**Plasmodium falciparum U3 small nucleolar RNA-associated protein 15, putative (PF3D7_1352200)**

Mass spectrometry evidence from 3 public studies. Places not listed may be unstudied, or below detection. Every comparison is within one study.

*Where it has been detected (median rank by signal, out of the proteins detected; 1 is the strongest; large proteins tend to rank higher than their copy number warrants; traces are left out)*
asexual blood stage (Plasmodium falciparum with Homo sapiens): rank 1300 of 5900 (1 study)
cultured cells: rank 1900 of 3800 (2 studies, 1100 to 2700)
gametocytes: rank 2700 of 4300 (1 study)

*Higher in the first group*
Plasmodium falciparum parasites in cultured human red blood cells, whole cell lysate | GID2 knockout vs wild type | 1.7× (n=5)